Arabidopsis thaliana At1g21670 ((thale cress) hypothetical protein)

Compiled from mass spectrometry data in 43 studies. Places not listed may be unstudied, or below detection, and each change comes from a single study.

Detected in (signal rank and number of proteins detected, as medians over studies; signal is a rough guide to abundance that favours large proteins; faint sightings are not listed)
leaf epidermis: no. 590 of 3700 (1 study)
leaf epidermis (Arabidopsis thaliana with Fusarium graminearum): no. 680 of 3600 (1 study)
shoot: no. 980 of 6000 (3 studies, 910 to 1800)
leaf: no. 860 of 2800 (7 studies, 250 to 1300)
phyllosphere (Methylobacterium extorquens with Arabidopsis thaliana): no. 780 of 2200 (1 study)
seedling: no. 1500 of 4500 (14 studies, middle half 1300 to 1800)
seed: no. 860 of 1400 (3 studies, 590 to 1300)
seedling (Arabidopsis thaliana with Actinacidiphila cocklensis): no. 1200 of 2400 (1 study)
whole plant: no. 1900 of 4600 (5 studies, 610 to 2800)
seedling (Arabidopsis thaliana with Actinacidiphila bryophytorum): no. 1300 of 2400 (1 study)
root: no. 2100 of 4700 (2 studies, 1100 to 3000)
rosette: no. 2500 of 3800 (3 studies, 1200 to 2500)

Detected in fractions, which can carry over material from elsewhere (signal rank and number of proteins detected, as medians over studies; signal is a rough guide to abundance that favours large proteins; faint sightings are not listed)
leaf, apoplastic fluid: no. 8 of 1300 (1 study)
leaf, cell wall: no. 92 of 2300 (1 study)
rosette, apoplast: no. 110 of 820 (1 study)
hypocotyl, cytosol: no. 590 of 2900 (1 study)
seed, monosomes: no. 1700 of 6300 (1 study)

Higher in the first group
amiNAA10 knockdown vs wild type, in leaves of Arabidopsis thaliana: 1.6-fold (n=3)
150 mM NaCl (24 h) vs control medium, in roots of 21-day-old Arabidopsis thaliana Col-0 seedlings: 2.6-fold (n=3)
cold acclimation vs non-acclimated, in apoplastic cell wall-associated proteins extracted with CaCl2 from rosettes of Arabidopsis thaliana accession Col-0: 2-fold (n=4)
72 h vs 48 h after imbibition, in seeds of Arabidopsis thaliana Col-0: 3.5-fold (n=3)
imbibed (48 h) vs after-ripened seeds, monosomal fraction, in seeds of Arabidopsis thaliana accession Cvi-0: 2.8-fold (n=3)
Cvi-0 vs Col-0, imbibed seeds, polysomal fraction, in seeds of Arabidopsis thaliana accession Cvi-0 vs seeds of Arabidopsis thaliana accession Col-0: 3.4-fold (n=3)
nitrogen starvation vs control with nitrogen, in Arabidopsis thaliana Col-0 plants: 1.8-fold (n=4)
carbon starvation vs control with carbon, in atg5 knockout, in Arabidopsis thaliana plants: 1.8-fold (n=4)
carbon starvation vs control with carbon, in atg7 knockout, in Arabidopsis thaliana plants: 2.5-fold (n=4)
carbon starvation vs control with carbon, in atg8 nine-gene mutant, in Arabidopsis thaliana plants: 3.4-fold (n=4)
nitrogen starvation vs control with nitrogen, in atg8 nine-gene mutant, in Arabidopsis thaliana plants: 2-fold (n=4)

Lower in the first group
lincomycin vs untreated, in Col-0, in 6-day-old Arabidopsis thaliana Col-0 seedlings: 2.2-fold (n=3)
proUBQ10::sfGFP-MfnG (OMY-producing) vs wild type, in shoots of 14-day-old Arabidopsis thaliana seedlings grown on MS Gelzan plates: 1.7-fold (n=3)
nitrogen starvation vs control with nitrogen, in atg7 knockout, in Arabidopsis thaliana plants: 1.7-fold (n=4)

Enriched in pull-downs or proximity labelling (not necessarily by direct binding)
AtGRP7 RNA bait pull-down vs empty beads, in AtGRP7 RNA-bait pull-downs from nuclear protein extract of Arabidopsis thaliana seedlings vs empty-bead pull-downs from nuclear protein extract of Arabidopsis thaliana seedlings: 5-fold (n=4)